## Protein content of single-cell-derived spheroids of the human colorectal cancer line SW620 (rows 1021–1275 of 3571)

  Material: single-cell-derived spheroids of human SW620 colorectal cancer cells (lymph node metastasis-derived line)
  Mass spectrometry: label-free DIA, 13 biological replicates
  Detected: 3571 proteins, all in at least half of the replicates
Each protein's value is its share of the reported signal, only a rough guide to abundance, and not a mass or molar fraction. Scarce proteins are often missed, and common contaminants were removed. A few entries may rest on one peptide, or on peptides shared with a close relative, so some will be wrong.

Ran-binding protein 3 (RANBP3): 0.014%; Serine/threonine-protein phosphatase 2A activator (PTPA): 0.014%; NADH dehydrogenase [ubiquinone] flavoprotein 1, mitochondrial (NDUFV1): 0.014%; Tyrosine-protein kinase Lck (LCK): 0.014%, detected in 12 of 13; Ribosome biogenesis protein WDR12 (WDR12): 0.013%, detected in 12 of 13; Sorting nexin-1 (SNX1): 0.013%; Sideroflexin-1 (SFXN1): 0.013%; Small ribosomal subunit protein mS27 (MRPS27): 0.013%, detected in 12 of 13; Thioredoxin-like protein 1 (TXNL1): 0.013%; Cytochrome c oxidase subunit 7C, mitochondrial (COX7C): 0.013%; GTP cyclohydrolase 1 feedback regulatory protein (GCHFR): 0.013%, detected in 11 of 13; Serine/threonine-protein kinase 24 (STK24): 0.013%; Small nuclear ribonucleoprotein-associated proteins B and B' (SNRPB/SNRPN): 0.013%; Methionine--tRNA ligase, cytoplasmic (MARS1): 0.013%, detected in 12 of 13; 3-mercaptopyruvate sulfurtransferase (MPST): 0.013%.
Alpha- and gamma-adaptin-binding protein p34 (AAGAB): 0.013%, detected in 12 of 13; Vesicle-associated membrane protein-associated protein B/C (VAPB): 0.013%; Calpain small subunit 1 (CAPNS1): 0.013%; BPTF-associated chromatin complex component 1 (BACC1): 0.013%, detected in 11 of 13; Myc box-dependent-interacting protein 1 (BIN1): 0.013%; Alpha-aminoadipic semialdehyde dehydrogenase (ALDH7A1): 0.013%; ATP synthase F(0) complex subunit e, mitochondrial (ATP5ME): 0.013%, detected in 9 of 13; MRG/MORF4L-binding protein (MRGBP): 0.013%; Paraspeckle component 1 (PSPC1): 0.013%; Zinc finger protein ZPR1 (ZPR1): 0.013%; Clustered mitochondria protein homolog (CLUH): 0.013%, detected in 12 of 13; 2',3'-cyclic-nucleotide 3'-phosphodiesterase (CNP): 0.013%; RNA-binding Raly-like protein (RALYL): 0.013%; Dynein axonemal assembly factor 5 (DNAAF5): 0.013%; ADP-ribosylation factor-like protein 3 (ARL3): 0.013%.
cAMP-dependent protein kinase type I-alpha regulatory subunit (PRKAR1A): 0.013%; Sorting and assembly machinery component 50 homolog (SAMM50): 0.013%, detected in 11 of 13; Cleavage stimulation factor subunit 3 (CSTF3): 0.013%; Succinate--CoA ligase [ADP/GDP-forming] subunit alpha, mitochondrial (SUCLG1): 0.013%; Dynamin-2 (DNM2): 0.013%, detected in 12 of 13; Retinol dehydrogenase 11 (RDH11): 0.013%; Telomeric repeat-binding factor 2-interacting protein 1 (TERF2IP): 0.013%; Nuclear pore complex protein Nup205 (NUP205): 0.013%, detected in 10 of 13; Beta-catenin-like protein 1 (CTNNBL1): 0.013%; Ataxin-10 (ATXN10): 0.013%; E3 UFM1-protein ligase 1 (UFL1): 0.013%, detected in 12 of 13; COP9 signalosome complex subunit 3 (COPS3): 0.013%; TIP41-like protein (TIPRL): 0.013%; Alpha-galactosidase A (GLA): 0.013%, detected in 11 of 13; Glutathione reductase, mitochondrial (GSR): 0.013%.
Ribosomal protein S6 kinase alpha-3 (RPS6KA3): 0.013%, detected in 12 of 13; Prefoldin subunit 3 (VBP1): 0.013%; Splicing factor 3A subunit 3 (SF3A3): 0.013%; Importin-9 (IPO9): 0.013%; SNW domain-containing protein 1 (SNW1): 0.013%; Inosine triphosphate pyrophosphatase (ITPA): 0.012%; Ubiquitin carboxyl-terminal hydrolase 7 (USP7): 0.012%, detected in 12 of 13; Eukaryotic translation elongation factor 1 epsilon-1 (EEF1E1): 0.012%; Acyl-coenzyme A thioesterase 1 (ACOT1): 0.012%; Toll-interacting protein (TOLLIP): 0.012%; Nuclear pore glycoprotein p62 (NUP62): 0.012%; Tumor protein D52 (TPD52): 0.012%; Density-regulated protein (DENR): 0.012%; ATP synthase peripheral stalk subunit F6, mitochondrial (ATP5PF): 0.012%, detected in 12 of 13; Hydroxysteroid dehydrogenase-like protein 2 (HSDL2): 0.012%.
RNA-binding protein 4 (RBM4): 0.012%; Unconventional myosin-Ib (MYO1B): 0.012%, detected in 12 of 13; UTP--glucose-1-phosphate uridylyltransferase (UGP2): 0.012%; Regulator of nonsense transcripts 1 (UPF1): 0.012%; ADP/ATP translocase 1 (SLC25A4): 0.012%, detected in 12 of 13; ATP synthase F(1) complex subunit epsilon, mitochondrial (ATP5F1E/ATP5F1EP2): 0.012%, detected in 12 of 13; Nicotinamide phosphoribosyltransferase (NAMPT): 0.012%, detected in 12 of 13; IST1 homolog (IST1): 0.012%; Replication protein A 70 kDa DNA-binding subunit (RPA1): 0.012%; CXXC motif containing zinc binding protein (CZIB): 0.012%; DNA-directed RNA polymerase II subunit RPB9 (POLR2I): 0.012%; Stearoyl-CoA desaturase (SCD): 0.012%, detected in 12 of 13; Aldo-keto reductase family 1 member B1 (AKR1B1): 0.012%; Heterogeneous nuclear ribonucleoprotein U-like protein 1 (HNRNPUL1): 0.012%; Mitochondrial-processing peptidase subunit beta (PMPCB): 0.012%.
DNA replication licensing factor MCM4 (MCM4): 0.012%; Glycogenin-1 (GYG1): 0.012%; Eukaryotic translation initiation factor 4 gamma 1 (EIF4G1): 0.012%, detected in 12 of 13; Structural maintenance of chromosomes protein 2 (SMC2): 0.012%; Monofunctional C1-tetrahydrofolate synthase, mitochondrial (MTHFD1L): 0.012%, detected in 12 of 13; Plastin-1 (PLS1): 0.012%, detected in 12 of 13; mRNA export factor RAE1 (RAE1): 0.012%; Copper transport protein ATOX1 (ATOX1): 0.012%, detected in 12 of 13; 2-oxoglutarate dehydrogenase complex component E1 (OGDH): 0.012%; Ferritin heavy chain (FTH1): 0.012%, detected in 12 of 13; Isoleucine--tRNA ligase, cytoplasmic (IARS1): 0.012%; Dipeptidyl peptidase 1 (CTSC): 0.012%; Arfaptin-1 (ARFIP1): 0.012%; Polypyrimidine tract-binding protein 3 (PTBP3): 0.012%, detected in 12 of 13; Long-chain-fatty-acid--CoA ligase 4 (ACSL4): 0.012%, detected in 12 of 13.
Thiol S-methyltransferase TMT1B (TMT1B): 0.012%, detected in 10 of 13; Protein canopy homolog 2 (CNPY2): 0.012%; Dolichyl-diphosphooligosaccharide--protein glycosyltransferase subunit MAGT1 (MAGT1): 0.012%, detected in 11 of 13; Polyadenylate-binding protein 4 (PABPC4): 0.012%, detected in 12 of 13; Isocitrate dehydrogenase [NADP], mitochondrial (IDH2): 0.012%; Ras GTPase-activating protein-binding protein 2 (G3BP2): 0.012%; Peroxisomal multifunctional enzyme type 2 (HSD17B4): 0.012%; WD40 repeat-containing protein SMU1 (SMU1): 0.012%; Pyridoxal kinase (PDXK): 0.012%; Thyroid hormone receptor-associated protein 3 (THRAP3): 0.012%; Methylosome protein WDR77 (WDR77): 0.012%; THO complex subunit 2 (THOC2): 0.012%, detected in 11 of 13; Quinone oxidoreductase (CRYZ): 0.012%; Cytosol aminopeptidase (LAP3): 0.012%; Splicing factor 3A subunit 1 (SF3A1): 0.012%.
Transferrin receptor protein 1 (TFRC): 0.012%; 17S U2 SnRNP complex component HTATSF1 (HTATSF1): 0.012%; LRP chaperone MESD (MESD): 0.012%; Succinate--CoA ligase [ADP-forming] subunit beta, mitochondrial (SUCLA2): 0.012%; PEST proteolytic signal-containing nuclear protein (PCNP): 0.012%; Mitochondrial proton/calcium exchanger protein (LETM1): 0.012%, detected in 12 of 13; Signal transducer and activator of transcription 1-alpha/beta (STAT1): 0.012%; Aminoacylase-1 (ACY1): 0.012%; Microtubule-associated protein 4 (MAP4): 0.012%, detected in 12 of 13; Tubulin-folding cofactor B (TBCB): 0.012%; RNA polymerase II-associated protein 3 (RPAP3): 0.012%; Protein POF1B (POF1B): 0.012%, detected in 12 of 13; Complex I assembly factor ACAD9, mitochondrial (ACAD9): 0.012%, detected in 12 of 13; Importin subunit alpha-4 (KPNA3): 0.012%; Inositol monophosphatase 1 (IMPA1): 0.012%.
Thimet oligopeptidase (THOP1): 0.011%; HLA class I histocompatibility antigen, C alpha chain (HLA-C): 0.011%; Sorting nexin-3 (SNX3): 0.011%; Methylthioribulose-1-phosphate dehydratase (APIP): 0.011%; PC4 and SFRS1-interacting protein (PSIP1): 0.011%, detected in 12 of 13; BOS complex subunit NOMO1 (NOMO1): 0.011%; Squalene synthase (FDFT1): 0.011%, detected in 12 of 13; Casein kinase II subunit alpha' (CSNK2A2): 0.011%; Prefoldin subunit 5 (PFDN5): 0.011%; NADH dehydrogenase [ubiquinone] iron-sulfur protein 3, mitochondrial (NDUFS3): 0.011%; Serine/arginine-rich splicing factor 5 (SRSF5): 0.011%, detected in 12 of 13; Nucleoplasmin-3 (NPM3): 0.011%; ATP-binding cassette sub-family E member 1 (ABCE1): 0.011%; ADP-ribose glycohydrolase MACROD1 (MACROD1): 0.011%; Clathrin heavy chain 2 (CLTCL1): 0.011%, detected in 10 of 13.
Trafficking protein particle complex subunit 3 (TRAPPC3): 0.011%; Rho-related GTP-binding protein RhoG (RHOG): 0.011%, detected in 12 of 13; Ras-related protein Rab-14 (RAB14): 0.011%; Filamin-B (FLNB): 0.011%; 14-3-3 protein sigma (SFN): 0.011%; Nucleoporin Nup37 (NUP37): 0.011%; ATP synthase peripheral stalk subunit OSCP, mitochondrial (ATP5PO): 0.011%; Large ribosomal subunit protein eL42 (RPL36A): 0.011%; Protein Dr1 (DR1): 0.011%, detected in 10 of 13; ATP synthase peripheral stalk subunit b, mitochondrial (ATP5PB): 0.011%; Phospholipid hydroperoxide glutathione peroxidase GPX4 (GPX4): 0.011%; Electrogenic aspartate/glutamate antiporter SLC25A13, mitochondrial (SLC25A13): 0.011%; Delta(14)-sterol reductase LBR (LBR): 0.011%, detected in 12 of 13; Tubulin gamma-1 chain (TUBG1/TUBG2): 0.011%, detected in 12 of 13; Scaffold attachment factor B1 (SAFB): 0.011%.
COP9 signalosome complex subunit 2 (COPS2): 0.011%; NADH dehydrogenase [ubiquinone] 1 alpha subcomplex subunit 2 (NDUFA2): 0.011%; CTP synthase 2 (CTPS2): 0.011%, detected in 12 of 13; Large ribosomal subunit protein mL38 (MRPL38): 0.011%, detected in 12 of 13; NADH dehydrogenase [ubiquinone] 1 beta subcomplex subunit 4 (NDUFB4): 0.011%, detected in 12 of 13; Eukaryotic translation initiation factor 4 gamma 2 (EIF4G2): 0.011%, detected in 12 of 13; Betaine--homocysteine S-methyltransferase 1 (BHMT): 0.011%; Translationally-controlled tumor protein (TPT1): 0.011%; Enhancer of mRNA-decapping protein 4 (EDC4): 0.011%, detected in 12 of 13; ATP-dependent RNA helicase DHX15 (DHX15): 0.011%, detected in 12 of 13; Chromobox protein homolog 1 (CBX1): 0.011%, detected in 12 of 13; Proteolipid protein 2 (PLP2): 0.011%; Syndecan-1 (SDC1): 0.011%, detected in 12 of 13; Signal recognition particle receptor subunit beta (SRPRB): 0.011%; Methylthioribose-1-phosphate isomerase (MRI1): 0.011%.
Eukaryotic translation initiation factor 4E (EIF4E): 0.011%; Calponin-3 (CNN3): 0.011%; Acylglycerol kinase, mitochondrial (AGK): 0.011%, detected in 12 of 13; Heterochromatin protein 1-binding protein 3 (HP1BP3): 0.011%; Oxysterol-binding protein-related protein 8 (OSBPL8): 0.011%, detected in 12 of 13; Phosphomannomutase 2 (PMM2): 0.011%, detected in 11 of 13; Phosphoglucomutase-like protein 5 (PGM5): 0.011%, detected in 12 of 13; Succinate dehydrogenase [ubiquinone] flavoprotein subunit, mitochondrial (SDHA): 0.011%; Vacuolar protein sorting-associated protein 29 (VPS29): 0.011%, detected in 12 of 13; Nucleobindin-2 (NUCB2): 0.011%; Aflatoxin B1 aldehyde reductase member 2 (AKR7A2): 0.011%; Serine/threonine-protein phosphatase 4 catalytic subunit (PPP4C): 0.011%, detected in 11 of 13; DnaJ homolog subfamily B member 11 (DNAJB11): 0.011%; Receptor expression-enhancing protein 5 (REEP5): 0.011%; Chitobiosyldiphosphodolichol beta-mannosyltransferase (ALG1): 0.011%, detected in 12 of 13.
Enolase-phosphatase E1 (ENOPH1): 0.011%, detected in 12 of 13; Eukaryotic translation initiation factor 3 subunit D (EIF3D): 0.011%, detected in 12 of 13; Glutathione peroxidase 2 (GPX2): 0.011%; Actin-related protein 2/3 complex subunit 2 (ARPC2): 0.011%; Reticulocalbin-2 (RCN2): 0.011%; Proteasome subunit beta type-5 (PSMB5): 0.011%; Alanine aminotransferase 2 (GPT2): 0.011%, detected in 12 of 13; DnaJ homolog subfamily C member 7 (DNAJC7): 0.011%; Protein FAM136A (FAM136A): 0.011%, detected in 12 of 13; Histone acetyltransferase type B catalytic subunit (HAT1): 0.011%; Growth factor receptor-bound protein 2 (GRB2): 0.011%; Polyribonucleotide nucleotidyltransferase 1, mitochondrial (PNPT1): 0.011%, detected in 12 of 13; Mitochondrial import receptor subunit TOM5 homolog (TOMM5): 0.011%; Kinesin light chain 1 (KLC1): 0.011%; Adenylate kinase isoenzyme 6 (AK6): 0.011%.
H/ACA ribonucleoprotein complex subunit DKC1 (DKC1): 0.011%, detected in 12 of 13; Host cell factor 1 (HCFC1): 0.011%, detected in 12 of 13; Nitric oxide synthase-interacting protein (NOSIP): 0.011%, detected in 12 of 13; NADH dehydrogenase [ubiquinone] 1 beta subcomplex subunit 10 (NDUFB10): 0.011%; Hippocalcin-like protein 1 (HPCAL1): 0.011%; LIM domain and actin-binding protein 1 (LIMA1): 0.011%; Ladinin-1 (LAD1): 0.011%, detected in 12 of 13; Diablo IAP-binding mitochondrial protein (DIABLO): 0.011%; tRNA (adenine(58)-N(1))-methyltransferase catalytic subunit TRMT61A (TRMT61A): 0.01%; Large ribosomal subunit protein bL19m (MRPL19): 0.01%; Adenosine deaminase (ADA): 0.01%, detected in 11 of 13; Ribosomal L1 domain-containing protein 1 (RSL1D1): 0.01%, detected in 12 of 13; RNA-binding protein with serine-rich domain 1 (RNPS1): 0.01%, detected in 11 of 13; DNA-directed RNA polymerases I, II, and III subunit RPABC1 (POLR2E): 0.01%; Splicing factor 1 (SF1): 0.01%.
Glycylpeptide N-tetradecanoyltransferase 1 (NMT1): 0.01%, detected in 12 of 13; Large ribosomal subunit protein mL64 (GADD45GIP1): 0.01%, detected in 12 of 13; NADH dehydrogenase [ubiquinone] 1 alpha subcomplex subunit 9, mitochondrial (NDUFA9): 0.01%, detected in 12 of 13; Heme-binding protein 2 (HEBP2): 0.01%, detected in 12 of 13; Hexokinase-2 (HK2): 0.01%; Isoleucine--tRNA ligase, mitochondrial (IARS2): 0.01%, detected in 12 of 13; Adapter SH3BGRL (SH3BGRL): 0.01%; Luc7-like protein 3 (LUC7L3): 0.01%, detected in 12 of 13; Ragulator complex protein LAMTOR3 (LAMTOR3): 0.01%; Peptidyl-prolyl cis-trans isomerase NIMA-interacting 1 (PIN1): 0.01%, detected in 11 of 13; NADH dehydrogenase [ubiquinone] 1 alpha subcomplex assembly factor 2 (NDUFAF2): 0.01%, detected in 12 of 13; Caspase-3 (CASP3): 0.01%, detected in 11 of 13; Mesencephalic astrocyte-derived neurotrophic factor (MANF): 0.01%, detected in 12 of 13; RNA polymerase II-associated factor 1 homolog (PAF1): 0.01%; DnaJ homolog subfamily A member 3, mitochondrial (DNAJA3): 0.01%, detected in 11 of 13.
Proteasomal ubiquitin receptor ADRM1 (ADRM1): 0.01%; Myristoylated alanine-rich C-kinase substrate (MARCKS): 0.01%; EF-hand domain-containing protein D2 (EFHD2): 0.01%; Charged multivesicular body protein 4b (CHMP4B): 0.01%; Testin (TES): 0.01%; Protein Niban 2 (NIBAN2): 0.01%; GrpE protein homolog 1, mitochondrial (GRPEL1): 0.01%, detected in 12 of 13; Monocarboxylate transporter 1 (SLC16A1): 0.01%, detected in 12 of 13; Cell division cycle 5-like protein (CDC5L): 0.01%; Glycogen debranching enzyme (AGL): 0.01%, detected in 12 of 13; Small ribosomal subunit protein mS22 (MRPS22): 0.01%, detected in 12 of 13; Cyclin-dependent kinases regulatory subunit 2 (CKS2): 0.01%; Fibroblast growth factor 2 (FGF2): 0.01%; Eukaryotic translation initiation factor 5B (EIF5B): 0.01%, detected in 12 of 13; Protein lin-7 homolog C (LIN7C): 0.01%, detected in 12 of 13.
Importin-4 (IPO4): 0.01%, detected in 12 of 13; 26S proteasome non-ATPase regulatory subunit 9 (PSMD9): 0.01%, detected in 12 of 13; Large ribosomal subunit protein uL13m (MRPL13): 0.01%; OCIA domain-containing protein 1 (OCIAD1): 0.01%, detected in 12 of 13; Structural maintenance of chromosomes protein 4 (SMC4): 0.01%; Cytoplasmic FMR1-interacting protein 1 (CYFIP1): 0.01%, detected in 12 of 13; Probable ATP-dependent RNA helicase DDX46 (DDX46): 0.01%, detected in 12 of 13; Protein SAAL1 (SAAL1): 0.01%; cAMP-dependent protein kinase type II-alpha regulatory subunit (PRKAR2A): 0.01%; Cytoplasmic dynein 1 light intermediate chain 1 (DYNC1LI1): 0.01%, detected in 12 of 13; Asparagine--tRNA ligase, cytoplasmic (NARS1): 0.0099%, detected in 12 of 13; Methionine aminopeptidase 2 (METAP2): 0.0099%; Aminoacyl tRNA synthase complex-interacting multifunctional protein 2 (AIMP2): 0.0099%; Small ribosomal subunit protein uS19 (RPS15): 0.0099%, detected in 12 of 13; Large ribosomal subunit protein mL39 (MRPL39): 0.0099%.